**SLC29A2 Equilibrative nucleoside transporter 2 in Homo sapiens**

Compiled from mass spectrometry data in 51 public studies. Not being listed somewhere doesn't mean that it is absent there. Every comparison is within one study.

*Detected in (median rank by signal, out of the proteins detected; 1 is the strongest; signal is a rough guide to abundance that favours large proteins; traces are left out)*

iPSC-derived dopaminergic neurons | no. 1400 of 8800 (1 study)
Huh-7 Lunet cells | no. 1600 of 2700 (1 study)
pancreatic duct-like organoids | no. 2700 of 3900 (1 study)
Huh7 cells | no. 4400 of 7600 (5 studies, 2800 to 5500)
Huh7 cells (Homo sapiens with MERS coronavirus) | no. 4700 of 6900 (1 study)
MCF7 and T47D cells | no. 5100 of 7400 (1 study)
K562 cells | no. 5300 of 8100 (3 studies, 3200 to 5700)
SW480 cells | no. 5400 of 7900 (1 study)
prostate cancer cells | no. 5600 of 8400 (2 studies, 4800 to 6500)
iPSC-derived cardiomyocytes | no. 7700 of 11000 (1 study)

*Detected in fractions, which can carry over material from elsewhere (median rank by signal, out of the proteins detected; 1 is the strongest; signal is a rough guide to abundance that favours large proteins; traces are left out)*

BJAB cells, cell surface | no. 230 of 940 (1 study)
AMO-1 cells, cell surface | no. 950 of 3400 (1 study)
virions (Zaire ebolavirus with Homo sapiens) | no. 1000 of 3300 (1 study)

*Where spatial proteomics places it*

plasma membrane | NCI-H322 cells, HEK293 cells

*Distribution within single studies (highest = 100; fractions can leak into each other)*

prostate cancer cell lines 100, esophagus cancer cell lines 78, breast cancer cell lines 65, lung cancer cell lines 61, down to kidney cancer cell lines 12
SK-BR-3 cells 100, LCC2 cells 83, MCF7 cells 58, HCC1954 cells 47, down to BT-549 cells 21
T47D cells 100, HCC1143 cells 36, MCF7 cells 34, SUM149PT cells 34, down to CAL-51 cells 19
MDA-MB-453 cells 100, HCC2157 cells 92, SUM185PE cells 81, HCC1599 cells 73, down to BT-549 cells 23
TOM-1 cells cell surface 100, BEL-1 cells cell surface 66, BV-173 cells cell surface 45, KOPN-8 cells cell surface 37, down to EBV B lymphoblastoid cells cell surface 20
TANOUE cells 100, CCRF-HSB-2 cells 90, Kasumi-2 cells 75, 697 cells 74, down to REH cells 5
fractions of MDA-MB-231 cells: small extracellular vesicles 100, blebbisomes 71, large extracellular vesicles 62, motile vesicles 37

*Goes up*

auxin-induced UPF1 depletion (12 h) vs DMSO, in human HCT116 cells with auxin-inducible degron-tagged UPF1: 1.8× (n=3)
auxin-induced UPF1 depletion (15 h) vs DMSO, in human HCT116 cells with auxin-inducible degron-tagged UPF1: 1.9× (n=5)
auxin-induced UPF1 depletion (24 h) vs DMSO, in human HCT116 cells with auxin-inducible degron-tagged UPF1: 1.6× (n=4)
iPSC 201B7 vs parental dermal fibroblasts, in human induced pluripotent stem cells 201B7 vs human dermal fibroblasts HDF1388 in culture: quantified only in iPSC (n=3)
day 21 of differentiation vs day 0 iPSCs, in human Ff-I01 iPSCs differentiated into hepatocyte-like cells in 2D culture: 2.5× (n=3)
ATP6V1E1 knockdown vs non-targeting control, in lysosomes isolated by Lyso-IP from human K562 CRISPRi cells (total lysosomal extract): 1.4× (n=3)
DOT1L inhibitor plus EZH2 inhibitor vs DMSO, in human OCI-Ly8 diffuse large B cell lymphoma cells: 2.7× (n=4)

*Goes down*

SARS-CoV-2 infection (24 h) vs uninfected, in human A549-ACE2 cells: 1.3× (n=2)
SARS-CoV-2 infection (24 h) vs mock, in human Calu-3 cells: 1.5× (n=3)
covalent PIN1 inhibitor CL41 vs DMSO, in cultured human cells: 1.5× (n=2)
SDHA knockout vs control, in human HEK293 cells: 2.5× (n=3)
PNPLA3-I148M vs wild-type PNPLA3, both treated with oleic acid for 16 h, in human Hep3B hepatoma cells with endogenous PNPLA3 (HiBiT-tagged): 1.4× (n=8)
vaccinia virus infection (18 h) vs mock, in human HFFF-TERT fibroblasts, cell-surface glycoprotein enrichment: 2× (n=2)
passage 0 vs day 17 of differentiation, in human induced pluripotent stem cells differentiated into keratinocytes in culture: 1.6× (n=5)
erdafitinib-resistant vs parental, in human JMSU1 bladder cancer cells: 2.2× (n=3)
CL1-5 cell line vs CL1-0 cell line, in membrane proteins from human lung adenocarcinoma cell lines: quantified only in CL1-0 (n=3)
WEHI-092 (6 h) vs DMSO, in human MDA-MB-231 breast cancer cells: 1.5× (n=5)
doxycycline-induced CTTN knockdown vs uninduced, in Mel-167 circulating melanoma tumor cell line with doxycycline-inducible CTTN shRNA: 2.3× (n=3)
100 nM crenolanib vs DMSO control, in extracellular vesicles secreted by human MOLM-14 acute myeloid leukemia cells: 1.8× (n=3)
10 nM crenolanib plus 50 nM HPI-1 vs DMSO control, in extracellular vesicles secreted by human MOLM-14 acute myeloid leukemia cells: 1.5× (n=3)
IFN-γ (48 h) vs no IFN-γ, both with negative control siRNA, in human NCI-H1944 lung adenocarcinoma cells: 1.3× (n=3)
IFN-γ (48 h) vs no IFN-γ, both with PTP4A1 siRNA, in human NCI-H1944 lung adenocarcinoma cells: 1.3× (n=3)
JNJ-64619178 plus indisulam (96 h) vs DMSO, in human PSN1 pancreatic cancer cells: 8.1× (n=8)
10 µM TBBPA vs DMSO (4 days), in in vitro differentiated human SGBS adipocytes: quantified only in DMSO 4 days (n=4)
10 µM TCBPA vs DMSO (8 days), in in vitro differentiated human SGBS adipocytes: quantified only in DMSO 8 days (n=4)

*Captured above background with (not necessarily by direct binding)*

biotinylated glycoproteins vs non-biotinylated background, parental cells, in cell surface of human 293T cells: quantified only in PAR surface (n=4)
biotinylated glycoproteins vs non-biotinylated background, TECPR2 mutant cells, in cell surface of human 293T cells: quantified only in MUT surface (n=4)
TurboID-TMEM120A vs TurboID-NES, in streptavidin pull-downs from ER membrane fractions of human HEK293T cells treated with oleic acid: 5.6× (n=3)
wild-type envelope pull-down vs control pull-down, in anti-FLAG pull-downs from human Huh7 cells expressing FLAG-tagged dengue virus envelope protein: 14× (n=3)
E273T envelope pull-down vs control pull-down, in anti-FLAG pull-downs from human Huh7 cells expressing FLAG-tagged dengue virus envelope protein: 18× (n=3)

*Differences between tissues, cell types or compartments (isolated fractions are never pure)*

Huh-7 Lunet hepatoma cells vs HEK293 cells, in Homo sapiens: quantified only in Huh-7 Lunet (n=4)
MoVes vs small EVs, in extracellular vesicles from human MDA-MB-231 breast cancer cells: 2.6× lower (n=3)
nucleus vs cytosol, in human neural stem cells: 2.1× higher (n=4)

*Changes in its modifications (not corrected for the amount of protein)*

S251 phosphorylation (Q14542): 30 min anti-IgM stimulation vs unstimulated, both with DMSO solvent, in human BL-2 Burkitt lymphoma cells: 1.5× higher (n=2)
S252 phosphorylation (Q14542): 30 min anti-IgM stimulation vs unstimulated, both with DMSO solvent, in human BL-2 Burkitt lymphoma cells: 1.9× higher (n=2)